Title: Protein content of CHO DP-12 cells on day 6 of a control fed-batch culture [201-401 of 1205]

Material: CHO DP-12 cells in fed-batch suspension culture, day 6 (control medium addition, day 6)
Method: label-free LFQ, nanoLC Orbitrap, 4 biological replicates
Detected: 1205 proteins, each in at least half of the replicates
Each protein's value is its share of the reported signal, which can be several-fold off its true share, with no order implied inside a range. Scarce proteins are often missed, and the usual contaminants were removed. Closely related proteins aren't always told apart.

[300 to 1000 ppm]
Abce1 (ATP-binding cassette sub-family E member 1); ADK (Adenosine kinase); Adss (Adenylosuccinate synthetase isozyme 2); Ahsa1 (Activator of 90 kDa heat shock protein ATPase homolog 1); AI314180 (Proteasome-associated protein ECM29-like); AK2 (Adenylate kinase 2, mitochondrial); Arcn1 (Coatomer subunit delta); Arpc1b (Actin-related protein 2/3 complex subunit); Blmh (Bleomycin hydrolase); Caprin1 (Caprin-1); CASP (Caspase 3); CgPICR_000411 (Isocitrate dehydrogenase); CgPICR_000545; CgPICR_001474 (BLVRA); CgPICR_002492 (ATP synthase subunit beta); CgPICR_002623 (Protein phosphatase 1 regulatory subunit); CgPICR_002731.
CgPICR_003034 (TXN); CgPICR_003095; CgPICR_003531; CgPICR_003628 (Proteasome subunit beta); CgPICR_003897; CgPICR_004401 (WDR1); CgPICR_004913 (Pyruvate dehydrogenase E1 component subunit beta); CgPICR_007229 (SH3 domain-binding glutamic acid-rich-like protein); CgPICR_007649 (Proteasome subunit beta); CgPICR_008589 (Fumarylacetoacetase); CgPICR_009020 (Glutathione reductase); CgPICR_009377; CgPICR_009731 (GLRX3); CgPICR_010090 (EPRS); CgPICR_010795 (MTAP); CgPICR_010865 (60S ribosomal protein L27a); CgPICR_010910 (Coatomer subunit beta).
CgPICR_012165 (Acetoacetyl-CoA synthetase); CgPICR_012698; CgPICR_013490 (HDGF); CgPICR_013567; CgPICR_014579; CgPICR_015866 (Diphosphomevalonate decarboxylase); CgPICR_015988 (COL6A1); CgPICR_016207 (6-phosphogluconolactonase); CgPICR_018213; CgPICR_019523 (Proteasome subunit beta); CgPICR_019889 (Annexin); CgPICR_022998 (GFPT1); Copa (Coatomer subunit alpha); Cops4 (COP9 signalosome complex subunit 4); Coro1b (Coronin); Crk (Proto-oncogene C-crk); Cstb (Cystatin-B).
Cttn (Src substrate cortactin); Cul5 (Cullin-5); Ddb1 (DNA damage-binding protein 1); Ddx3x (ATP-dependent RNA helicase DDX3X); Dpp3 (Dipeptidyl peptidase 3); Eef1d (Elongation factor 1-delta); Eef2 (EEF2); Eif2s2 (Eukaryotic translation initiation factor 2 subunit 2); EIF3A (Eukaryotic translation initiation factor 3 subunit A); EIF3D (Eukaryotic translation initiation factor 3 subunit D); Eif3f (Eukaryotic translation initiation factor 3 subunit F); Eif3g (Eukaryotic translation initiation factor 3 subunit G); Eif3i (Eukaryotic translation initiation factor 3 subunit I); EIF3L (Eukaryotic translation initiation factor 3 subunit L); Entpd5 (ENTPD5); Erp29 (Endoplasmic reticulum resident protein 29); Fh (Fumarate hydratase, mitochondrial).
Fubp1 (Far upstream element-binding protein 1); Grpel1 (GrpE protein homolog); H671_1g1151 (Regulator of nonsense transcripts 1); H671_1g1295 (Ubiquitin-40S ribosomal protein S27a-like protein); H671_1g2495 (Vacuolar proton pump subunit B); H671_1g2646 (Procollagen galactosyltransferase 1); H671_21221 (Glucose-6-phosphate isomerase); H671_2g6290 (Aflatoxin B1 aldehyde reductase member 2); H671_4g12054 (Acetyltransferase component of pyruvate dehydrogenase complex); H671_4g13227 (Heat shock protein Hsp20 containing protein); H671_4g13282 (Glutaminyl-tRNA synthetase-like protein); H671_5g14782 (Heat shock-related protein 2); H671_xg20529 (3-hydroxyacyl-CoA dehydrogenase type-2); Hnrnpf (Heterogeneous nuclear ribonucleoprotein F); Hnrnph2 (Heterogeneous nuclear ribonucleoprotein H2); Hspe1 (Heat shock protein); I79_000033 (Isopentenyl-diphosphate Delta-isomerase 1).
I79_000619 (Non-specific serine/threonine protein kinase); I79_001159 (A-kinase anchor protein 12); I79_001345 (Peptidylprolyl isomerase); I79_001795 (ADP-sugar pyrophosphatase); I79_002145 (Ribosomal L1 domain-containing protein 1); I79_002545 (Trifunctional enzyme subunit alpha, mitochondrial); I79_002635 (Protein-glutamine gamma-glutamyltransferase 2); I79_002708 (Phosphoribosylformylglycinamidine synthase); I79_002890 (CUG-BP-and ETR-3-like factor 1); I79_003356 (Aspartyl-tRNA synthetase, cytoplasmic); I79_003570 (Isocitrate dehydrogenase [NAD] subunit, mitochondrial); I79_003681 (Cathepsin B); I79_003742 (Sorbitol dehydrogenase); I79_004073 (Eukaryotic translation initiation factor 2 subunit 1); I79_004301 (26S proteasome non-ATPase regulatory subunit 9); I79_004332 (Heat shock 70 kDa protein 4); I79_006244 (Galectin).
I79_006290 (N-acetylneuraminate-9-phosphate synthase); I79_007024 (Elongator complex protein 1); I79_007934 (Hematological and neurological expressed 1-like protein); I79_009559 (Eukaryotic translation initiation factor 2A); I79_009597 (Apolipoprotein A-I-binding protein); I79_011006 (Guanine nucleotide-binding protein subunit beta-2-like 1); I79_011593 (Granulins); I79_011695 (Peptidylprolyl isomerase); I79_012342 (Dihydropyrimidinase-related protein 2); I79_012433 (Proteasome subunit beta type-1); I79_012527 (Isoleucyl-tRNA synthetase, cytoplasmic); I79_012757 (4-trimethylaminobutyraldehyde dehydrogenase); I79_012981 (BH3-interacting domain death agonist); I79_013090 (Myosin-Vb); I79_013109 (UDP-N-acetylhexosamine pyrophosphorylase); I79_013464 (182 kDa tankyrase-1-binding protein); I79_014194 (Glyoxalase domain-containing protein 4).
I79_015184 (Serine hydroxymethyltransferase); I79_015932 (Glutathione S-transferase theta-2); I79_016665 (Aldehyde dehydrogenase family 16 member A1); I79_016939 (Non-muscle caldesmon); I79_017258 ([Protein ADP-ribosylarginine] hydrolase); I79_017328 (Purine nucleoside phosphorylase); I79_021203 (protein disulfide-isomerase); I79_021281 (von Willebrand factor A domain-containing protein 5A); I79_021315 (BAG family molecular chaperone regulator 3); I79_021396 (Isovaleryl-CoA dehydrogenase, mitochondrial); I79_021945 (Pre-mRNA-processing factor 19); I79_022367 (Nucleobindin-2); I79_022378 (Ras GTPase-activating-like protein IQGAP1); I79_022432 (Serine/arginine repetitive matrix protein 2); I79_022469 (Phosphoglucomutase-2); I79_022646 (Succinate dehydrogenase [ubiquinone] flavoprotein subunit, mitochondrial); I79_022891 (Transcription elongation factor spt6).
I79_023237 (Leucine-rich repeat-containing protein 47); I79_023832 (Leucine-rich repeat flightless-interacting protein 1); I79_024146 (Cytosolic acyl coenzyme A thioester hydrolase); I79_024324 (Glutathione S-transferase Mu 6); I79_024849 (26S proteasome non-ATPase regulatory subunit 5); I79_025566 (Microtubule-associated protein 6); Ide; Igf2bp2 (Insulin-like growth factor 2 mRNA-binding protein 2); Ilf2 (Interleukin enhancer-binding factor 2); Kars (Lysine--tRNA ligase); LOC100754041 (Coiled-coil-helix-coiled-coil-helix domain-containing protein 2); Lrpap1 (Alpha-2-macroglobulin receptor-associated protein); Magohb (Protein mago nashi-like); Mapre1 (Microtubule-associated protein RP/EB family member 1-like protein); Matr3 (Matrin-3); mCG_6739 (40S ribosomal protein S21); Mif (Macrophage migration inhibitory factor).
Mydgf (Myeloid derived growth factor); Nap1l1 (NAP1L1); Npc2 (NPC intracellular cholesterol transporter 2); Ogdh (2-oxoglutarate dehydrogenase); Ostf1 (Osteoclast-stimulating factor 1); Oxct1 (Succinyl-CoA:3-ketoacid-coenzyme A transferase); P4ha1 (Prolyl 4-hydroxylase subunit alpha-1); Pdxk (Pyridoxal kinase); Pfdn2 (Prefoldin subunit 2); Pfdn5 (Prefoldin subunit 5); Pir (Pirin-like protein); Pmm2 (Phosphomannomutase); Ppid; Psma2 (Proteasome subunit alpha type); Psmb7 (Proteasome subunit beta); Psmd13 (26S proteasome non-ATPase regulatory subunit 13-like protein); Psmd7 (26S proteasome non-ATPase regulatory subunit 7).
Psme2 (Proteasome activator complex subunit 2); Pxdn (Peroxidasin-like); Pygb (Alpha-1,4 glucan phosphorylase); Qdpr (Dihydropteridine reductase); Rdx (Radixin); Rpl12; Rpl23a (Rpl23a protein); Rpl34 (Large ribosomal subunit protein eL34); Rps10 (Small ribosomal subunit protein eS10); Rps15a (40S ribosomal protein S15a); Rps27 (40S ribosomal protein S27); Sf3a1 (Splicing factor 3 subunit 1); Sf3a3 (Splicing factor 3A subunit 3); Sh3gl1 (Endophilin-A2-like protein); Snrnp200 (U5 small nuclear ribonucleoprotein 200 kDa helicase); Snx1 (Sorting nexin-1); Sparc (SPARC).
Srxn1 (Sulfiredoxin); SUCLG1 (Succinate--CoA ligase); SUCLG2 (Succinate--CoA ligase); Tars (Threonyl-tRNA synthetase, cytoplasmic); Tbca (Tubulin-specific chaperone A); Tceb1 (Elongin-C); Tomm34 (Mitochondrial import receptor subunit TOM34); Tpp2 (Tripeptidyl-peptidase 2); Tuba1b (Tubulin alpha chain); Txnl1 (Thioredoxin-like protein 1); Uap1l1 (UDP-N-acetylhexosamine pyrophosphorylase-like protein 1); Ugp2 (UTP--glucose-1-phosphate uridylyltransferase); Vim (Vimentin); Yars (Tyrosine--tRNA ligase).